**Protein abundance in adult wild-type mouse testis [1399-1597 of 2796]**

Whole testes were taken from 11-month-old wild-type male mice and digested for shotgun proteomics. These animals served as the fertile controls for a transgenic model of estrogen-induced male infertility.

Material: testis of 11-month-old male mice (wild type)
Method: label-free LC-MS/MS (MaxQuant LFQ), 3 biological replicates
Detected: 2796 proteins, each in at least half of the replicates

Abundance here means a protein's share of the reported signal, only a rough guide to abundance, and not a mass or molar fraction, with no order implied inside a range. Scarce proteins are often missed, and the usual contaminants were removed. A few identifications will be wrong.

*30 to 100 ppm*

| symbol | protein id |
| --- | --- |
| Aamdc | Q8R0P4 |
| Abhd10 | Q6PE15 |
| Abhd4 | Q8VD66 |
| Abhd6 | Q8R2Y0 |
| Acox1 | Q9R0H0 |
| Acsl1 | P41216 |
| Acsl6 | Q91WC3 |
| Adam32 | Q8K410 |
| Adrm1 | Q9JKV1 |
| Aimp2 | Q8R010 |
| Amacr | O09174 |
| Ankrd13a | Q80UP5 |
| Anxa11 | P97384 |
| Apoe | P08226 |
| Arpc3 | Q9JM76 |
| Atad1 | Q9D5T0 |
| Atp1b3 | P97370 |
| Atp6v1g1 | Q9CR51 |
| Atr | Q9JKK8 |
| Bag1 | Q60739 |
| Bclaf1 | Q8K019 |
| Bpgm | P15327 |
| Ca3 | P16015 |
| Cad | B2RQC6 |
| Cadm1 | Q8R5M8 |
| Capns1 | O88456 |
| Cast | P51125 |
| Cbx1 | P83917 |
| Ccar1 | Q8CH18 |
| Ccin | Q8CDE2 |
| Cd36 | Q08857 |
| Cdc5l | Q6A068 |
| Cdk1 | P11440 |
| Chd4 | Q6PDQ2 |
| Chdh | Q8BJ64 |
| Chmp4b | Q9D8B3 |
| Chordc1 | Q9D1P4 |
| Clmn | Q8C5W0 |
| Cnn1 | Q08091 |
| Cops8 | Q8VBV7 |
| Crabp1 | P62965 |
| Creg1 | O88668 |
| Cst12 | Q9DAN8 |
| Cstf2 | Q8BIQ5 |
| Cul1 | Q9WTX6 |
| Cul2 | Q9D4H8 |
| Cul4a | Q3TCH7 |
| Cutc | Q9D8X1 |
| Cyb5r1 | Q9DB73 |
| Cyp51a1 | Q8K0C4 |
| Dad1 | P61804 |
| Dbnl | Q62418 |
| Dcaf8 | Q8N7N5 |
| Ddhd1 | Q80YA3 |
| Ddx46 | Q569Z5 |
| Dhrs1 | Q99L04 |
| Dnah12 | Q3V0Q1 |
| Dnajc8 | Q6NZB0 |
| Eef1e1 | Q9D1M4 |
| Eefsec | Q9JHW4 |
| Efcab6 | Q6P1E8 |
| Eif4b | Q8BGD9 |
| Ero1a | Q8R180 |
| Fam107b | Q3TGF2 |
| Fis1 | Q9CQ92 |
| Fscb | A1EGX6 |
| G3bp2 | P97379 |
| Gclc | P97494 |
| Gclm | O09172 |
| Gfpt1 | P47856 |
| Gna11 | P21278 |
| Gnas | Q6R0H7 |
| Golga2 | Q921M4 |
| Grpel1 | Q99LP6 |
| Gsto2 | Q8K2Q2 |
| Gstt2 | Q61133 |
| Gstz1 | Q9WVL0 |
| Hacd2 | Q9D3B1 |
| Hacd3 | Q8K2C9 |
| Hars1 | Q61035 |
| Hdac1 | O09106 |
| Hexa | P29416 |
| Hibch | Q8QZS1 |
| Hmgcl | P38060 |
| Hmgcs1 | Q8JZK9 |
| Hp1bp3 | Q3TEA8 |
| Hsd17b11 | Q9EQ06 |
| Hsdl2 | Q2TPA8 |
| Hspg2 | Q05793 |
| Htatip2 | Q9Z2G9 |
| Iah1 | Q9DB29 |
| Idh3g | P70404 |
| Il4i1 | O09046 |
| Iqgap2 | Q3UQ44 |
| Itih4 | A6X935 |
| Kctd12 | Q6WVG3 |
| Klhl10 | Q9D5V2 |
| L2hgdh | Q91YP0 |
| Lamc1 | P02468 |
| Larp1 | Q6ZQ58 |
| Letm1 | Q9Z2I0 |
| Lrp1 | Q91ZX7 |
| Lrrc23 | O35125 |
| Lrrc47 | Q505F5 |
| Mapre3 | Q6PER3 |
| Mcfd2 | Q8K5B2 |
| Mea1 | Q64327 |
| Mgarp | Q8VI64 |
| Mgst1 | Q91VS7 |
| Mien1 | Q9CQ86 |
| Mpst | Q99J99 |
| Mtap | Q9CQ65 |
| Mthfd1 | Q922D8 |
| Mtrex | Q9CZU3 |
| Mydgf | Q9CPT4 |
| Myg1 | Q9JK81 |
| Myl9 | Q9CQ19 |
| Myo1c | Q9WTI7 |
| Nans | Q99J77 |
| Ncln | Q8VCM8 |
| Ndrg2 | Q9QYG0 |
| Nedd4 | P46935 |
| Nfs1 | Q9Z1J3 |
| Nid1 | P10493 |
| Nln | Q91YP2 |
| Nop58 | Q6DFW4 |
| Nt5c3b | Q3UFY7 |
| Nudt21 | Q9CQF3 |
| Nutf2 | P61971 |
| Opa1 | P58281 |
| Pabpn1 | Q8CCS6 |
| Pcyt2 | Q922E4 |
| Pfdn6 | Q03958 |
| Phyhipl | Q8BGT8 |
| Pla2g6 | P97819 |
| Plcd1 | Q8R3B1 |
| Ppih | Q9D868 |
| Ppil1 | Q9D0W5 |
| Ppme1 | Q8BVQ5 |
| Ppp4c | P97470 |
| Ppp4r1 | Q8K2V1 |
| Prc1 | Q99K43 |
| Pura | P42669 |
| Rab31 | Q921E2 |
| Rad23a | P54726 |
| Ranbp2 | Q9ERU9 |
| Rcc2 | Q8BK67 |
| Reep5 | Q60870 |
| Rhog | P84096 |
| Rpa1 | Q8VEE4 |
| Rpl13a | P19253 |
| Rpl32 | P62911 |
| Rpl36 | P47964 |
| Rpl36a | P83882 |
| Rps23 | P62267 |
| Rras2 | P62071 |
| Rsph9 | Q9D9V4 |
| S100a11 | P50543 |
| Sacm1l | Q9EP69 |
| Samm50 | Q8BGH2 |
| Sbds | P70122 |
| Scrn2 | Q8VCA8 |
| Sel1l | Q9Z2G6 |
| Septin14 | Q9DA97 |
| Serpina6 | Q06770 |
| Serpinb1a | Q9D154 |
| Serping1 | P97290 |
| Sf1 | Q64213 |
| Slc25a20 | Q9Z2Z6 |
| Smap | Q9R0P4 |
| Smchd1 | Q6P5D8 |
| Snrpg | P62309 |
| Snx6 | Q6P8X1 |
| Spata33 | Q8C624 |
| Srpk1 | O70551 |
| Srrm2 | Q8BTI8 |
| Stk33 | Q924X7 |
| Sugp2 | Q8CH09 |
| Sumo1 | P63166 |
| Syap1 | Q9D5V6 |
| Tbcc | Q8VCN9 |
| Tcerg1 | Q8CGF7 |
| Tecr | Q9CY27 |
| Tex22 | Q9D9U4 |
| Tiprl | Q8BH58 |
| Tmed9 | Q99KF1 |
| Tmem205 | Q91XE8 |
| Tmx1 | Q8VBT0 |
| Tnpo3 | Q6P2B1 |
| Tpmt | O55060 |
| Trnt1 | Q8K1J6 |
| Txndc17 | Q9CQM5 |
| Ubqln2 | Q9QZM0 |
| Uqcrh | P99028 |
| Vwa5a | Q99KC8 |
| Wdr54 | Q9R0D8 |
| Ybx1 | P62960 |
| Znrd2 | P56873 |
| Zw10 | O54692 |